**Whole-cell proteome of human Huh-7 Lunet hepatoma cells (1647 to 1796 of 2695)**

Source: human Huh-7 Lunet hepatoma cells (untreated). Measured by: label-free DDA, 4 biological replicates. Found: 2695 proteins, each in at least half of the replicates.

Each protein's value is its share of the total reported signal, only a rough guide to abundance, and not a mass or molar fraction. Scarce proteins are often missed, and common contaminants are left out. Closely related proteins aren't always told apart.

| rank | symbol | protein | share (ppm) | seen in |
| --- | --- | --- | --- | --- |
| 1647 | HAGH | Hydroxyacylglutathione hydrolase, mitochondrial | 60 | 4/4 |
| 1648 | PDLIM7 | PDZ and LIM domain protein 7 | 60 | 3/4 |
| 1649 | PRKAR1A | cAMP-dependent protein kinase type I-alpha regulatory subunit | 60 | 4/4 |
| 1650 | HDHD5 | Haloacid dehalogenase-like hydrolase domain-containing 5 | 60 | 3/4 |
| 1651 | NLE1 | Notchless protein homolog 1 | 60 | 4/4 |
| 1652 | HDGFL2 | Hepatoma-derived growth factor-related protein 2 | 60 | 2/4 |
| 1653 | UBE4B | Ubiquitin conjugation factor E4 B | 60 | 4/4 |
| 1654 | MGAT1 | Alpha-1,3-mannosyl-glycoprotein 2-beta-N-acetylglucosaminyltransferase | 60 | 4/4 |
| 1655 | TAF4 | Transcription initiation factor TFIID subunit 4 | 60 | 3/4 |
| 1656 | QNG1 | Queuosine 5'-phosphate N-glycosylase/hydrolase | 60 | 3/4 |
| 1657 | NENF | Neudesin | 60 | 3/4 |
| 1658 | MTDH | Protein LYRIC | 60 | 4/4 |
| 1659 | MARS1 | Methionine--tRNA ligase, cytoplasmic | 60 | 3/4 |
| 1660 | DDRGK1 | DDRGK domain-containing protein 1 | 60 | 4/4 |
| 1661 | AP1M1 | AP-1 complex subunit mu-1 | 60 | 4/4 |
| 1662 | TES | Testin | 60 | 4/4 |
| 1663 | SRXN1 | Sulfiredoxin-1 | 60 | 4/4 |
| 1664 | NCAPD2 | Condensin complex subunit 1 | 59 | 4/4 |
| 1665 | VRK1 | Serine/threonine-protein kinase VRK1 | 59 | 4/4 |
| 1666 | NOSIP | Nitric oxide synthase-interacting protein | 59 | 4/4 |
| 1667 | MMAB | Corrinoid adenosyltransferase MMAB | 59 | 4/4 |
| 1668 | GSK3B | Glycogen synthase kinase-3 beta | 59 | 4/4 |
| 1669 | ACO1 | Cytoplasmic aconitate hydratase | 59 | 3/4 |
| 1670 | PIGU | GPI-anchor transamidase component PIGU | 59 | 2/4 |
| 1671 | XRCC1 | DNA repair protein XRCC1 | 59 | 4/4 |
| 1672 | NTMT1 | N-terminal Xaa-Pro-Lys N-methyltransferase 1 | 59 | 4/4 |
| 1673 | DKC1 | H/ACA ribonucleoprotein complex subunit DKC1 | 59 | 4/4 |
| 1674 | EMC7 | Endoplasmic reticulum membrane protein complex subunit 7 | 59 | 4/4 |
| 1675 | GRIPAP1 | GRIP1-associated protein 1 | 59 | 4/4 |
| 1676 | MTX1 | Metaxin-1 | 59 | 4/4 |
| 1677 | LRP1 | Prolow-density lipoprotein receptor-related protein 1 | 59 | 4/4 |
| 1678 | ADPRS | ADP-ribosylhydrolase ARH3 | 58 | 4/4 |
| 1679 | AAMP | Angio-associated migratory cell protein | 58 | 4/4 |
| 1680 | GATM | Glycine amidinotransferase, mitochondrial | 58 | 3/4 |
| 1681 | GPR89B/GPR89A | Golgi pH regulator B | 58 | 4/4 |
| 1682 | GLRX | Glutaredoxin-1 | 58 | 4/4 |
| 1683 | PPAT | Amidophosphoribosyltransferase | 58 | 4/4 |
| 1684 | SMC2 | Structural maintenance of chromosomes protein 2 | 58 | 4/4 |
| 1685 | DECR2 | Peroxisomal 2,4-dienoyl-CoA reductase [(3E)-enoyl-CoA-producing] | 58 | 4/4 |
| 1686 | PPM1B | Protein phosphatase 1B | 58 | 4/4 |
| 1687 | RELA | Transcription factor p65 | 58 | 4/4 |
| 1688 | ALDH6A1 | Methylmalonate-semialdehyde/malonate-semialdehyde dehydrogenase [acylating], mitochondrial | 58 | 4/4 |
| 1689 | SPTBN2 | Spectrin beta chain, non-erythrocytic 2 | 58 | 4/4 |
| 1690 | MRPS23 | Small ribosomal subunit protein mS23 | 57 | 4/4 |
| 1691 | NUP214 | Nuclear pore complex protein Nup214 | 57 | 4/4 |
| 1692 | AGT | Angiotensinogen | 57 | 3/4 |
| 1693 | COPS8 | COP9 signalosome complex subunit 8 | 57 | 4/4 |
| 1694 | AK3 | GTP:AMP phosphotransferase AK3, mitochondrial | 57 | 3/4 |
| 1695 | NOP56 | Nucleolar protein 56 | 57 | 4/4 |
| 1696 | SNX1 | Sorting nexin-1 | 57 | 4/4 |
| 1697 | TPP1 | Tripeptidyl-peptidase 1 | 57 | 4/4 |
| 1698 | THUMPD3 | tRNA (guanine(6)-N(2))-methyltransferase THUMP3 | 57 | 4/4 |
| 1699 | DCTN3 | Dynactin subunit 3 | 57 | 4/4 |
| 1700 | CCDC50 | Coiled-coil domain-containing protein 50 | 57 | 4/4 |
| 1701 | PPP2R1B | Serine/threonine-protein phosphatase 2A 65 kDa regulatory subunit A beta isoform | 56 | 3/4 |
| 1702 | MOGS | Mannosyl-oligosaccharide glucosidase | 56 | 3/4 |
| 1703 | PAPOLA | Poly(A) polymerase alpha | 56 | 4/4 |
| 1704 | RAB32 | Ras-related protein Rab-32 | 56 | 4/4 |
| 1705 | COPS2 | COP9 signalosome complex subunit 2 | 56 | 4/4 |
| 1706 | WDR77 | Methylosome protein WDR77 | 56 | 3/4 |
| 1707 | IMP3 | U3 small nucleolar ribonucleoprotein protein IMP3 | 56 | 4/4 |
| 1708 | METAP1 | Methionine aminopeptidase 1 | 56 | 4/4 |
| 1709 | HMGN1 | Non-histone chromosomal protein HMG-14 | 56 | 4/4 |
| 1710 | RRP12 | RRP12-like protein | 56 | 4/4 |
| 1711 | SMARCA1 | SWI/SNF-related matrix-associated actin-dependent regulator of chromatin subfamily A member 1 | 56 | 4/4 |
| 1712 | RNF114 | E3 ubiquitin-protein ligase RNF114 | 56 | 4/4 |
| 1713 | COASY | Bifunctional coenzyme A synthase | 56 | 3/4 |
| 1714 | NCAPH | Condensin complex subunit 2 | 55 | 4/4 |
| 1715 | NUBPL | Iron-sulfur cluster transfer protein NUBPL | 55 | 4/4 |
| 1716 | MYADM | Myeloid-associated differentiation marker | 55 | 4/4 |
| 1717 | PALM2AKAP2 | PALM2-AKAP2 fusion protein | 55 | 4/4 |
| 1718 | BCAT1 | Branched-chain-amino-acid aminotransferase, cytosolic | 55 | 4/4 |
| 1719 | CLINT1 | Clathrin interactor 1 | 55 | 4/4 |
| 1720 | MKI67 | Proliferation marker protein Ki-67 | 55 | 4/4 |
| 1721 | TSG101 | Tumor susceptibility gene 101 protein | 55 | 4/4 |
| 1722 | RAB4A | Ras-related protein Rab-4A | 55 | 4/4 |
| 1723 | SLC35A4 | SLC35A4 upstream open reading frame protein | 55 | 2/4 |
| 1724 | ZFR | Zinc finger RNA-binding protein | 55 | 4/4 |
| 1725 | ERMP1 | Endoplasmic reticulum metallopeptidase 1 | 55 | 4/4 |
| 1726 | LUC7L | Putative RNA-binding protein Luc7-like 1 | 55 | 4/4 |
| 1727 | SH3GLB1 | Endophilin-B1 | 55 | 3/4 |
| 1728 | EPHX2 | Bifunctional epoxide hydrolase 2 | 55 | 3/4 |
| 1729 | TACC1 | Transforming acidic coiled-coil-containing protein 1 | 55 | 4/4 |
| 1730 | NDUFB1 | NADH dehydrogenase [ubiquinone] 1 beta subcomplex subunit 1 | 55 | 3/4 |
| 1731 | GMDS | GDP-mannose 4,6 dehydratase | 54 | 3/4 |
| 1732 | LSM14A | Protein LSM14 homolog A | 54 | 3/4 |
| 1733 | FAM151A | Protein FAM151A | 54 | 3/4 |
| 1734 | SNAP23 | Synaptosomal-associated protein 23 | 54 | 3/4 |
| 1735 | PNN | Pinin | 54 | 3/4 |
| 1736 | ARFGAP3 | ADP-ribosylation factor GTPase-activating protein 3 | 54 | 4/4 |
| 1737 | AP2M1 | AP-2 complex subunit mu | 54 | 4/4 |
| 1738 | ACOT1/ACOT2 | Acyl-coenzyme A thioesterase 1 | 54 | 4/4 |
| 1739 | NUDCD3 | NudC domain-containing protein 3 | 54 | 4/4 |
| 1740 | PFAS | Phosphoribosylformylglycinamidine synthase | 54 | 4/4 |
| 1741 | SSU72 | RNA polymerase II subunit A C-terminal domain phosphatase SSU72 | 54 | 3/4 |
| 1742 | NDRG1 | Protein NDRG1 | 54 | 4/4 |
| 1743 | AP2S1 | AP-2 complex subunit sigma | 54 | 3/4 |
| 1744 | CHP1 | Calcineurin B homologous protein 1 | 54 | 4/4 |
| 1745 | GSDMD | Gasdermin-D | 53 | 4/4 |
| 1746 | PTPN1 | Tyrosine-protein phosphatase non-receptor type 1 | 53 | 4/4 |
| 1747 | DARS2 | Aspartate--tRNA ligase, mitochondrial | 53 | 4/4 |
| 1748 | NFS1 | Cysteine desulfurase | 53 | 4/4 |
| 1749 | RPP30 | Ribonuclease P protein subunit p30 | 53 | 2/4 |
| 1750 | ACBD5 | Acyl-CoA-binding domain-containing protein 5 | 53 | 4/4 |
| 1751 | CHMP5 | Charged multivesicular body protein 5 | 53 | 4/4 |
| 1752 | TSNAX | Translin-associated protein X | 53 | 4/4 |
| 1753 | PTPN11 | Tyrosine-protein phosphatase non-receptor type 11 | 53 | 4/4 |
| 1754 | PPP1CC | Serine/threonine-protein phosphatase PP1-gamma catalytic subunit | 53 | 2/4 |
| 1755 | RPAP3 | RNA polymerase II-associated protein 3 | 53 | 4/4 |
| 1756 | TCERG1 | Transcription elongation regulator 1 | 53 | 4/4 |
| 1757 | EXOSC8 | Exosome complex component RRP43 | 53 | 3/4 |
| 1758 | ITGA2 | Integrin alpha-2 | 53 | 4/4 |
| 1759 | LTV1 | Protein LTV1 homolog | 53 | 3/4 |
| 1760 | WBP11 | WW domain-binding protein 11 | 52 | 4/4 |
| 1761 | GALNT1 | Polypeptide N-acetylgalactosaminyltransferase 1 | 52 | 4/4 |
| 1762 | FAM98B | Protein FAM98B | 52 | 3/4 |
| 1763 | TERF2IP | Telomeric repeat-binding factor 2-interacting protein 1 | 52 | 4/4 |
| 1764 | TBL2 | Transducin beta-like protein 2 | 52 | 4/4 |
| 1765 | LARP1 | La-related protein 1 | 52 | 4/4 |
| 1766 | TMOD3 | Tropomodulin-3 | 52 | 4/4 |
| 1767 | PAXX | Protein PAXX | 52 | 4/4 |
| 1768 | TXNRD2 | Thioredoxin reductase 2, mitochondrial | 52 | 4/4 |
| 1769 | NDUFA10 | NADH dehydrogenase [ubiquinone] 1 alpha subcomplex subunit 10, mitochondrial | 52 | 3/4 |
| 1770 | FARSB | Phenylalanine--tRNA ligase beta subunit | 52 | 3/4 |
| 1771 | STK26/STK25 | Serine/threonine-protein kinase 26 | 52 | 4/4 |
| 1772 | ABCF2 | ATP-binding cassette sub-family F member 2 | 52 | 4/4 |
| 1773 | PLXNB2 | Plexin-B2 | 52 | 4/4 |
| 1774 | PPP6R3 | Serine/threonine-protein phosphatase 6 regulatory subunit 3 | 52 | 4/4 |
| 1775 | PPP6C | Serine/threonine-protein phosphatase 6 catalytic subunit | 52 | 4/4 |
| 1776 | NUP205 | Nuclear pore complex protein Nup205 | 52 | 4/4 |
| 1777 | TRNT1 | CCA tRNA nucleotidyltransferase 1, mitochondrial | 52 | 4/4 |
| 1778 | IWS1 | Protein IWS1 homolog | 52 | 4/4 |
| 1779 | CYFIP1 | Cytoplasmic FMR1-interacting protein 1 | 51 | 4/4 |
| 1780 | RAE1 | mRNA export factor RAE1 | 51 | 4/4 |
| 1781 | RBM10 | RNA-binding protein 10 | 51 | 4/4 |
| 1782 | FKBP10 | Peptidyl-prolyl cis-trans isomerase FKBP10 | 51 | 4/4 |
| 1783 | YKT6 | Synaptobrevin homolog YKT6 | 51 | 4/4 |
| 1784 | MRPS7 | Small ribosomal subunit protein uS7m | 51 | 3/4 |
| 1785 | TCAF1 | TRPM8 channel-associated factor 1 | 51 | 4/4 |
| 1786 | TTC1 | Tetratricopeptide repeat protein 1 | 51 | 4/4 |
| 1787 | PIGS | GPI-anchor transamidase component PIGS | 51 | 4/4 |
| 1788 | HSD17B2 | 17-beta-hydroxysteroid dehydrogenase type 2 | 51 | 3/4 |
| 1789 | SSNA1 | Microtubule nucleation factor SSNA1 | 51 | 3/4 |
| 1790 | BDH2 | Dehydrogenase/reductase SDR family member 6 | 51 | 3/4 |
| 1791 | TMED5 | Transmembrane emp24 domain-containing protein 5 | 51 | 2/4 |
| 1792 | DFFA | DNA fragmentation factor subunit alpha | 51 | 4/4 |
| 1793 | TMEM165 | Putative divalent cation/proton antiporter TMEM165 | 51 | 4/4 |
| 1794 | GLMP | Glycosylated lysosomal membrane protein | 51 | 3/4 |
| 1795 | NDRG2 | Protein NDRG2 | 50 | 4/4 |
| 1796 | PDHX | Pyruvate dehydrogenase protein X component, mitochondrial | 50 | 4/4 |